Effect of CRISPR activation of RNF19B on the proteome of human JeKo-1 lymphoma cells

RNF19B is an E3 ubiquitin ligase identified in CRISPR activation screens as a factor that lets cancer cells resist CAR-T cells. It is reported to destabilise IFNGR1, a subunit of the interferon-γ receptor, which blunts interferon signalling. Here RNF19B was switched on in JeKo-1 mantle cell lymphoma cells by CRISPR activation and compared with cells carrying a non-targeting guide, without any T cells present.

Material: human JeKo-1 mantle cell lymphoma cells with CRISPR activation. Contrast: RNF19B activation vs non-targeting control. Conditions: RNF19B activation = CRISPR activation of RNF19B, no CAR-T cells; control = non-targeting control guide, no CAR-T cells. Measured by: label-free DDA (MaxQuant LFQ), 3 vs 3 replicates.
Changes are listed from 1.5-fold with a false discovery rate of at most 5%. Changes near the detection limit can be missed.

Of 5458 proteins compared, none was higher and 11 lower in “RNF19B activation” than in “control”.

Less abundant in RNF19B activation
MYO1E (Unconventional myosin-Ie) [Q12965]: 47-fold, 3/3 agree, q=0.03; IFIT1 (Antiviral innate immune response effector IFIT1) [P09914]: 30-fold, 3/3 agree, q=0.0003; USP18 (Ubl carboxyl-terminal hydrolase 18) [Q9UMW8]: 9.4-fold, 3/3 agree, q=0.04; EPSTI1 (Epithelial-stromal interaction protein 1) [Q96J88]: 8.2-fold, 3/3 agree, q=0.03; IRF7 (Interferon regulatory factor 7) [Q92985]: 5.9-fold, 3/3 agree, q=0.02; IFIH1 (Interferon-induced helicase C domain-containing protein 1) [Q9BYX4]: 4.7-fold, 3/3 agree, q=0.03; MX1 (Interferon-induced GTP-binding protein Mx1) [P20591]: 2.8-fold, 3/3 agree, q=0.0003; STAT1 (Signal transducer and activator of transcription 1-alpha/beta) [P42224]: 2-fold, 3/3 agree, q=0.04; OAS2 (2'-5'-oligoadenylate synthase 2) [P29728]: 1.8-fold, 3/3 agree, q=0.04; TRIM22 (E3 ubiquitin-protein ligase TRIM22) [Q8IYM9]: 1.7-fold, 3/3 agree, q=0.04; NFKB2 (Nuclear factor NF-kappa-B p100 subunit) [Q00653]: 1.6-fold, 3/3 agree, q=0.04.

Almost every protein that falls is an interferon-stimulated gene product, such as IFIT1, USP18, IRF7, IFIH1, MX1, STAT1, OAS2 and TRIM22. This suggests that RNF19B dampens the tonic interferon signalling present in resting cells. The strong loss of MYO1E is not obviously part of that program.